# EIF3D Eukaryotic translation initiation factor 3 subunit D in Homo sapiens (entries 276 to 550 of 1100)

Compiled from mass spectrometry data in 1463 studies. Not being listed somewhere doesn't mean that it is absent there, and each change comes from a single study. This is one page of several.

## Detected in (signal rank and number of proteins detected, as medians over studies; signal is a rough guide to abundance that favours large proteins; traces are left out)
- valve interstitial cells: no. 860 of 7600 (1 study)
- NCI-H1568 cells: no. 840 of 7200 (1 study)
- 2102Ep cells: no. 560 of 3200 (1 study)
- NCI-H660 cells: no. 960 of 9500 (1 study)
- SeAx cells: no. 590 of 3500 (1 study)
- activated CD4+ T cells: no. 580 of 3400 (1 study)
- Hs 578T cells: no. 750 of 5600 (2 studies, 500 to 1000)
- PC-3 cells: no. 760 of 5800 (10 studies, middle half 730 to 860)
- Caco-2 cells: no. 670 of 4500 (7 studies, 390 to 1000)
- LOUCY cells: no. 610 of 3600 (1 study)
- BeWo b30 cells: no. 640 of 4000 (1 study)
- ovarian clear cell carcinoma cells: no. 790 of 6100 (1 study)
- 22Rv1 cells: no. 720 of 5100 (9 studies, middle half 600 to 790)
- pancreatic cancer cells: no. 800 of 6300 (3 studies, 670 to 1600)
- cardiac endothelial cells: no. 920 of 8400 (1 study)
- RS4;11 cells: no. 770 of 5800 (1 study)
- Calu-3 cells (Homo sapiens with Severe acute respiratory syndrome coronavirus 2): no. 870 of 7400 (4 studies, 780 to 1300)
- A549 cells (Homo sapiens with Severe acute respiratory syndrome coronavirus 2): no. 640 of 4100 (4 studies, 270 to 950)
- RPE1 cells: no. 560 of 3000 (5 studies, 270 to 980)
- H4 cells: no. 730 of 5100 (1 study)
- HEL92.1.7 cells: no. 780 of 5800 (1 study)
- gastric cancer cell lines: no. 880 of 7500 (1 study)
- metastatic pancreatic ductal adenocarcinoma tumor: no. 850 of 7000 (1 study)
- SW1463 cells: no. 950 of 8600 (1 study)
- KARPAS-45 cells: no. 590 of 3400 (1 study)
- skin organoid epidermis: no. 860 of 7100 (1 study)
- 143B cells: no. 690 of 4500 (1 study)
- SW48 cells: no. 600 of 3400 (1 study)
- NB4 cells: no. 730 of 4900 (2 studies, 680 to 780)
- liver endothelial cells: no. 950 of 8400 (1 study)
- embryonic stem cells: no. 880 of 7200 (5 studies, 630 to 1100)
- SiHa cells (Homo sapiens with Human papillomavirus type 16): no. 650 of 3900 (1 study)
- triple-negative breast cancer cells: no. 500 of 2300 (1 study)
- low-density neutrophils: no. 600 of 3200 (1 study)
- UPMM2 cells: no. 580 of 3000 (1 study)
- Calu-3 cells: no. 910 of 7400 (2 studies, 900 to 920)
- SET-2 cells: no. 810 of 5900 (1 study)
- MIA PaCa-2 cells: no. 750 of 5100 (13 studies, middle half 580 to 820)
- T cells: no. 650 of 3700 (7 studies, 420 to 1200)
- H1299 cells: no. 900 of 7300 (3 studies, 830 to 1300)
- LX-2 cells: no. 900 of 7300 (2 studies, 890 to 920)
- HEL cells: no. 780 of 5500 (1 study)
- U251 cells: no. 780 of 5400 (3 studies, 700 to 800)
- C1R cells: no. 500 of 2200 (1 study)
- RD cells: no. 930 of 7700 (2 studies, 780 to 1100)
- IMR-32 cells: no. 600 of 3200 (1 study)
- SKOV3-IP1 cells: no. 840 of 6300 (1 study)
- trophectoderm stem cells: no. 580 of 3000 (1 study)
- WaGa cells (Homo sapiens with Merkel cell polyomavirus): no. 690 of 4200 (1 study)
- MKN cells: no. 500 of 2200 (1 study)
- MM.1S cells: no. 800 of 5600 (8 studies, middle half 680 to 880)
- THP-1 cells: no. 710 of 4400 (20 studies, middle half 500 to 910)
- ARPE-19 cells: no. 870 of 6600 (2 studies, 850 to 880)
- LNCaP-abl cells: no. 460 of 1900 (1 study)
- blood outgrowth endothelial cells: no. 980 of 8300 (1 study)
- skull bone marrow: no. 700 of 4300 (1 study)
- Huh7 cells (Homo sapiens with SARS coronavirus): no. 860 of 6500 (1 study)
- ALL-SIL cells: no. 620 of 3300 (1 study)
- keratinocytes: no. 690 of 4100 (6 studies, 260 to 890)
- epidermis of skin equivalent: no. 660 of 3700 (1 study)
- SUP-T1 cells: no. 570 of 2700 (2 studies, 560 to 580)
- Caki-2 cells: no. 500 of 2100 (2 studies, 460 to 540)
- SK-BR-3 cells: no. 820 of 5600 (3 studies, 670 to 1200)
- SNU-387 cells: no. 870 of 6300 (2 studies, 720 to 1000)
- HMEC-1 cells: no. 630 of 3300 (1 study)
- BT-474 cells: no. 840 of 5800 (4 studies, 730 to 1000)
- intermediate monocytes: no. 710 of 4100 (1 study)
- HepG2 cells: no. 840 of 5800 (21 studies, middle half 700 to 1100)
- Burkitt lymphoma tumor: no. 770 of 4900 (1 study)
- urothelial tumoroids: no. 680 of 3800 (1 study)
- CD8+ CAR-T cells: no. 880 of 6400 (1 study)
- ECRF24 cells: no. 640 of 3300 (1 study)
- brain organoids (Homo sapiens with Oropouche virus): no. 810 of 5200 (1 study)
- T-ALL cells: no. 770 of 4800 (2 studies, 600 to 940)
- SCC61 cells: no. 640 of 3300 (1 study)
- CD34+ hematopoietic stem/progenitor cells: no. 940 of 7000 (1 study)
- CD4+ CAR-T cells: no. 800 of 5100 (1 study)
- SK-N-BE(2) cells: no. 910 of 6600 (2 studies, 730 to 1100)
- DU145 cells: no. 890 of 6200 (2 studies, 570 to 1200)
- induced hepatocytes: no. 860 of 5900 (1 study)
- acute myeloid leukemia cells: no. 740 of 4300 (1 study)
- KM12L4a cells: no. 850 of 5600 (1 study)
- iPS cells: no. 660 of 3400 (5 studies, 320 to 950)
- Expi293F cells: no. 660 of 3400 (1 study)
- BEAS-2B cells: no. 570 of 2500 (3 studies, 480 to 1500)
- naive T cells: no. 840 of 5400 (1 study)
- CD3+ T cells: no. 640 of 3100 (1 study)
- HPNE cells: no. 810 of 4900 (1 study)
- ME-1 cells: no. 870 of 5800 (1 study)
- iPSC-derived myoblasts: no. 870 of 5700 (1 study)
- NCI-H23 cells: no. 850 of 5400 (2 studies, 840 to 860)
- Mono-Mac-6 cells: no. 890 of 6000 (1 study)
- olfactory neuroepithelial cells: no. 620 of 2900 (1 study)
- H226 cells: no. 650 of 3100 (1 study)
- SUIT-2.028 cells: no. 480 of 1700 (1 study)
- EGI-1 cells: no. 880 of 5800 (1 study)
- bronchial epithelial cells (Homo sapiens with Severe acute respiratory syndrome coronavirus 2): no. 850 of 5400 (1 study)
- neuroepithelial stem cells: no. 660 of 3200 (1 study)
- MM6 cells: no. 900 of 5900 (1 study)
- cerebral organoids: no. 860 of 5400 (9 studies, middle half 700 to 1000)
- BT-549 cells: no. 900 of 5900 (4 studies, 590 to 1400)
- OPM-2 cells: no. 1100 of 8100 (1 study)
- iPSC-derived neurons: no. 960 of 6800 (6 studies, 680 to 1800)
- MRC-5 cells: no. 810 of 4700 (2 studies, 540 to 1100)
- KYSE-270 cells: no. 1100 of 8300 (1 study)
- JSQ-3 cells: no. 670 of 3300 (1 study)
- SW1710 cells: no. 590 of 2500 (1 study)
- LN-18 cells: no. 560 of 2300 (1 study)
- exocrine pancreas: no. 900 of 5800 (2 studies, 690 to 1100)
- iPSC-derived neural cells: no. 1100 of 8300 (1 study)
- HLE-B3 cells: no. 810 of 4600 (1 study)
- HSB-2 cells: no. 690 of 3300 (1 study)
- induced regulatory T cells: no. 700 of 3500 (1 study)
- oral squamous cell carcinoma: no. 810 of 4600 (1 study)
- enteroids: no. 950 of 6300 (1 study)
- skull: no. 780 of 4200 (2 studies, 630 to 930)
- TT cells: no. 1100 of 8100 (1 study)
- prostate cancer organoids: no. 1000 of 7100 (1 study)
- HaCaT cells: no. 600 of 2500 (9 studies, middle half 540 to 830)
- bronchial epithelial cells: no. 740 of 3700 (3 studies, 540 to 840)
- MUTZ-3 cells: no. 790 of 4200 (1 study)
- BT40 cells: no. 830 of 4600 (1 study)
- SQ20B cells: no. 690 of 3200 (1 study)
- MCF10A cells: no. 820 of 4500 (10 studies, middle half 700 to 890)
- ChiPS4 cells: no. 760 of 3900 (1 study)
- olfactory mucosa: no. 710 of 3300 (1 study)
- BE(2)-C cells: no. 910 of 5400 (2 studies, 830 to 980)
- RPTEC/TERT1 cells: no. 710 of 3300 (2 studies, 570 to 850)
- Ishikawa cells: no. 900 of 5400 (2 studies, 860 to 940)
- LNCaP AI cells: no. 1000 of 6700 (1 study)
- NB1 cells: no. 1100 of 8300 (2 studies, 820 to 1400)
- T47D cells: no. 800 of 4300 (8 studies, middle half 670 to 880)
- SCC-25 cells: no. 700 of 3300 (1 study)
- PNT1A cells: no. 900 of 5300 (1 study)
- aortic endothelial cells: no. 970 of 6100 (2 studies, 810 to 1100)
- OMM2.5 cells: no. 720 of 3400 (1 study)
- H4 neuroglioma cells: no. 730 of 3500 (1 study)
- leukemic stem/progenitor cells: no. 1100 of 7800 (1 study)
- PeTa cells: no. 750 of 3700 (1 study)
- LP-1 cells: no. 1100 of 8100 (1 study)
- tonsil: no. 880 of 5000 (1 study)
- colon goblet cells: no. 1000 of 6800 (1 study)
- nasal epithelium ALI culture (Homo sapiens with Severe acute respiratory syndrome coronavirus 2): no. 820 of 4300 (1 study)
- myoblasts: no. 650 of 2700 (2 studies, 490 to 810)
- CHME3 cells: no. 770 of 3800 (1 study)
- HGEK-16 gingival keratinocytes (Homo sapiens with Aggregatibacter aphrophilus with Aggregatibacter actinomycetemcomitans): no. 720 of 3300 (1 study)
- nasal epithelium ALI culture: no. 820 of 4300 (1 study)
- iPSC-derived astrocytes (Homo sapiens with JC polyomavirus): no. 1100 of 7600 (1 study)
- mammary epithelial and breast cancer cell lines: no. 830 of 4300 (1 study)
- iPSC-derived cardiac cells: no. 1000 of 6800 (1 study)
- endothelial cells: no. 830 of 4300 (1 study)
- bronchial epithelial cells (Homo sapiens with Severe acute respiratory syndrome-related coronavirus): no. 930 of 5400 (1 study)
- colon organoids: no. 730 of 3300 (3 studies, 600 to 980)
- N/TERT-1 keratinocytes: no. 1100 of 6900 (1 study)
- NT2 cells: no. 990 of 6100 (2 studies, 790 to 1200)
- H441 cells: no. 1100 of 7600 (3 studies, 980 to 1700)
- OVSAHO cells: no. 900 of 5000 (1 study)
- low-grade serous ovarian carcinoma cell lines: no. 940 of 5500 (1 study)
- OE19 cells: no. 730 of 3200 (1 study)
- monocytes (Homo sapiens with Zika virus): no. 680 of 2800 (1 study)
- Caki-1 cells: no. 600 of 2200 (3 studies, 440 to 940)
- HPAF-II cells: no. 660 of 2700 (3 studies, 530 to 870)
- OKF6/TERT1 cells: no. 820 of 4100 (1 study)
- SU-DIPGXIII cells: no. 660 of 2600 (1 study)
- HPDE cells: no. 650 of 2500 (1 study)
- NUGC cells: no. 610 of 2200 (1 study)
- Huh7 cells (Homo sapiens with Zika virus): no. 550 of 1800 (1 study)
- skin fibroblasts: no. 820 of 4100 (9 studies, middle half 580 to 1200)
- neuroblastoma cells: no. 670 of 2700 (2 studies, 570 to 770)
- OE33 cells: no. 880 of 4600 (2 studies, 450 to 1300)
- dental pulp stem cells: no. 860 of 4400 (1 study)
- melanoma: no. 1100 of 7300 (3 studies, 330 to 1200)
- regulatory T cells: no. 720 of 3100 (1 study)
- transplanted colon organoids: no. 890 of 4700 (1 study)
- iPSC-derived podocytes: no. 760 of 3400 (1 study)
- SUIT-2 cells: no. 620 of 2300 (2 studies, 570 to 670)
- induced neurons: no. 1000 of 5900 (5 studies, 640 to 1900)
- blastocyst: no. 1000 of 5800 (1 study)
- MCF-7 cells: no. 860 of 4200 (35 studies, middle half 690 to 1000)
- RCC4 cells: no. 1000 of 6300 (1 study)
- brainstem organoids: no. 720 of 3000 (1 study)
- urothelial tumor cells: no. 810 of 3700 (1 study)
- KM12 cells: no. 980 of 5500 (2 studies, 480 to 1500)
- Huh7 cells (Homo sapiens with MERS coronavirus): no. 1100 of 6900 (1 study)
- pericytes: no. 1100 of 6500 (1 study)
- lung microvascular endothelial cells: no. 900 of 4600 (1 study)
- peripheral blood mononuclear cells: no. 1000 of 5900 (5 studies, 740 to 1600)
- umbilical vein endothelial cells: no. 850 of 4100 (6 studies, 540 to 1500)
- astrocytes (Homo sapiens with Severe acute respiratory syndrome coronavirus 2): no. 990 of 5600 (1 study)
- naive B cells: no. 760 of 3300 (2 studies, 730 to 800)
- NCI-H292 cells: no. 600 of 2000 (1 study)
- kidney tubulointerstitium: no. 1100 of 6800 (1 study)
- NIH:OVCAR-3 cells: no. 940 of 4900 (1 study)
- A2780 cells: no. 1000 of 6100 (4 studies, 710 to 1300)
- MRC-5 cells (Homo sapiens with Simian adenovirus Y25 with Severe acute respiratory syndrome coronavirus 2): no. 1000 of 5900 (1 study)
- brain microvascular endothelial cells: no. 940 of 4900 (5 studies, 780 to 1100)
- mobilized peripheral blood CD34+ cells: no. 1200 of 8300 (1 study)
- bone marrow: no. 840 of 3800 (2 studies, 790 to 880)
- HK-2 cells: no. 920 of 4600 (2 studies, 560 to 1300)
- testis: no. 1000 of 5700 (1 study)
- ACH-3P cells: no. 690 of 2600 (1 study)
- monocyte-derived mature dendritic cells: no. 840 of 3900 (1 study)
- HGEK-16 gingival keratinocytes (Homo sapiens with Aggregatibacter aphrophilus): no. 780 of 3300 (1 study)
- ovarian tumor: no. 1200 of 7300 (3 studies, 900 to 1400)
- IGROV1 cells: no. 980 of 5200 (1 study)
- pancreatic neuroendocrine neoplasm: no. 1100 of 7000 (1 study)
- RERF-LC-KJ cells: no. 780 of 3300 (1 study)
- endothelial colony forming cells: no. 1200 of 8300 (1 study)
- lung tumor: no. 940 of 4700 (5 studies, 730 to 1100)
- astrocytes (Homo sapiens with Human immunodeficiency virus 1 with Severe acute respiratory syndrome coronavirus 2): no. 1000 of 5600 (1 study)
- colorectal adenoma: no. 990 of 5200 (2 studies, 940 to 1000)
- H1688 cells: no. 640 of 2200 (1 study)
- bone marrow mesenchymal stem cells: no. 870 of 4000 (3 studies, 740 to 890)
- mature monocyte-derived dendritic cells (Homo sapiens with human herpesvirus 2): no. 850 of 3800 (1 study)
- osteoblasts: no. 1200 of 7100 (1 study)
- Hs 766T cells: no. 680 of 2400 (2 studies, 590 to 760)
- dermal lymphatic endothelial cells: no. 940 of 4600 (1 study)
- HGEK-16 gingival keratinocytes: no. 770 of 3100 (1 study)
- UMRC-2 cells: no. 680 of 2400 (1 study)
- THP-1 cells (Homo sapiens with Mycobacterium marinum): no. 770 of 3100 (1 study)
- HEK293T cells (Homo sapiens with Severe acute respiratory syndrome coronavirus 2): no. 1000 of 5200 (1 study)
- epidermal keratinocytes: no. 760 of 2900 (3 studies, 660 to 1600)
- iPSC-derived cardiomyocytes: no. 950 of 4600 (8 studies, middle half 730 to 1200)
- astrocytes: no. 880 of 4000 (3 studies, 860 to 1100)
- neural progenitor cells: no. 880 of 4000 (6 studies, 590 to 1200)
- SK-N-SH cells (Homo sapiens with West Nile virus): no. 800 of 3200 (1 study)
- MCF7-TR cells: no. 790 of 3100 (1 study)
- monocytes: no. 760 of 2900 (4 studies, 500 to 1100)
- MKL-1 cells (Homo sapiens with Merkel cell polyomavirus): no. 880 of 3900 (1 study)
- monocyte-derived mature dendritic cells (Homo sapiens with Human alphaherpesvirus 1): no. 880 of 3900 (1 study)
- THP-1 macrophages: no. 980 of 4800 (9 studies, middle half 720 to 1000)
- mature monocyte-derived dendritic cells: no. 880 of 3800 (1 study)
- monocyte-derived mature dendritic cells (Homo sapiens with Human alphaherpesvirus 2): no. 890 of 3900 (1 study)
- AML blasts: no. 1100 of 5800 (2 studies, 700 to 1500)
- mature monocyte-derived dendritic cells (Homo sapiens with human herpesvirus 1): no. 880 of 3800 (1 study)
- SGBS preadipocytes: no. 730 of 2600 (1 study)
- HPAC cells: no. 700 of 2400 (3 studies, 690 to 770)
- intestinal epithelial cell monolayers: no. 1100 of 5500 (1 study)
- dermal fibroblasts: no. 1100 of 5300 (10 studies, middle half 790 to 1300)
- HFE cells: no. 590 of 1700 (1 study)
- hepatic stellate cells: no. 1200 of 6400 (1 study)
- choroid plexus organoids: no. 1200 of 6300 (1 study)
- conventional CD4+ T cells: no. 790 of 3000 (1 study)
- Panc 10.05 cells: no. 1100 of 5500 (1 study)
- HFF-1 cells: no. 1000 of 4700 (4 studies, 870 to 1000)
- iPSC-derived astrocytes: no. 1200 of 6800 (4 studies, 930 to 1400)
- dermal microvascular endothelial cells: no. 1200 of 6700 (2 studies, 1000 to 1400)
- prostate cancer cells: no. 1200 of 7100 (3 studies, 930 to 1300)
- bone marrow mesenchymal progenitor cells: no. 860 of 3500 (1 study)
- placenta: no. 590 of 1600 (1 study)
- podocytes: no. 760 of 2700 (2 studies, 620 to 900)
- HFF-1 cells (Homo sapiens with Human betaherpesvirus 5): no. 1100 of 5100 (1 study)
- CD8+ T cell clones: no. 790 of 2800 (1 study)
- LGG275 astrocytoma cells: no. 1100 of 5300 (1 study)
- synovial fibroblasts: no. 1100 of 6000 (1 study)
- OVCAR-3 cells: no. 1400 of 8700 (2 studies, 730 to 2000)
- bone marrow leukemic blasts: no. 690 of 2200 (1 study)
- pancreatic duct-like organoids: no. 1100 of 5200 (2 studies, 840 to 1300)
- pancreas: no. 890 of 3600 (6 studies, 750 to 2000)
- breast tumor: no. 950 of 4100 (7 studies, 840 to 1500)
- SW480 and SW620 cells: no. 900 of 3700 (1 study)
- NLF cells: no. 890 of 3600 (1 study)
- AMO-1 cells: no. 940 of 3900 (2 studies, 590 to 1300)
- 786-O cells: no. 650 of 1900 (2 studies, 420 to 880)
- MEG-01 cells: no. 1300 of 7300 (2 studies, 920 to 1600)
- thymus: no. 830 of 3100 (1 study)
- stratum corneum: no. 890 of 3500 (1 study)
- adipose tissue mast cells: no. 820 of 3000 (1 study)
- placental villi (Homo sapiens with Zika virus): no. 850 of 3200 (1 study)
- coronary artery smooth muscle cells: no. 900 of 3600 (2 studies, 810 to 1000)
- colorectal tumor: no. 960 of 4000 (5 studies, 280 to 1500)
- breast: no. 980 of 4200 (4 studies, 770 to 2500)
- Huh-7 Lunet cells: no. 790 of 2700 (1 study)
- CaOV3 cells: no. 1100 of 5000 (1 study)
- HGEK-16 gingival keratinocytes (Homo sapiens with Aggregatibacter actinomycetemcomitans): no. 880 of 3300 (1 study)